Uterine Lumin Expressed/locailized (ule-3) in Caenorhabditis elegans

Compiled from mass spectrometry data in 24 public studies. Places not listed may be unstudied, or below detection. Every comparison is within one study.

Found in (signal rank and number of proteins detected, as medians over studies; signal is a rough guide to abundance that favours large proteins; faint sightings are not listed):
- whole organism [#230 of 4500 (5 studies, 100 to 1600)]
- whole worm [#200 of 1400 (1 study)]
- adult worm [#400 of 2100 (1 study)]
- germline [#310 of 720 (1 study)]
- whole body [#670 of 3300 (6 studies, 450 to 1100)]
- whole animal [#960 of 4300 (5 studies, 11 to 1600)]
- young adult [#1200 of 3000 (2 studies, 370 to 2100)]

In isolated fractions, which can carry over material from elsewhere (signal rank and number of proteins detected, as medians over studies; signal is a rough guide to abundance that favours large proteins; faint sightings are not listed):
- whole animal, insoluble fraction [#290 of 3900 (1 study)]
- whole animal, polysomes [#370 of 2900 (1 study)]
- whole-animal lysate, soluble fraction [#620 of 4000 (1 study)]

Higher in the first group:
- adult day 10 vs adult day 1 [single whole adult Caenorhabditis elegans worms]: 9.5-fold (n=10)
- adult day 5 vs adult day 1 [single whole adult Caenorhabditis elegans worms]: 4.9-fold (n=11)
- adult day 10 vs adult day 5 [single whole adult Caenorhabditis elegans worms]: 1.8-fold (n=10)
- mobility class C vs mobility class A [single whole aged Caenorhabditis elegans worms]: 1.5-fold (n=10)
- day 6 vs day 0, wild type [insoluble protein aggregates from Caenorhabditis elegans]: 4.9-fold (n=3)
- added Sip1 vs no added chaperone [insoluble fraction of lysate from non-synchronized hsp-17 deletion Caenorhabditis elegans heated at 37 °C]: 6.8-fold (n=4)
- day 15 vs day 1 of adulthood, wild type [whole adult C. elegans worms]: 4.9-fold (n=4)
- ptl-1(ok621) knockout vs wild type [whole adult Caenorhabditis elegans worms at day 2]: 2.4-fold (n=3)

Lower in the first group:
- GCN1 mutant vs wild type, young [polysome fraction of Caenorhabditis elegans]: 1.7-fold (n=3)
- Pseudomonas aeruginosa PA14 infection vs E. coli OP50 in npr-8 mutant worms [whole adult Caenorhabditis elegans npr-8 mutant worms]: 3-fold (n=5)

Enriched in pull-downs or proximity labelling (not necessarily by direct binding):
- SUTU-7::TurboID pull-down vs rab-3 promoter TurboID control pull-down [streptavidin pull-downs from whole-worm lysates of Caenorhabditis elegans]: quantified only in SUTU-7 TurboID (n=3)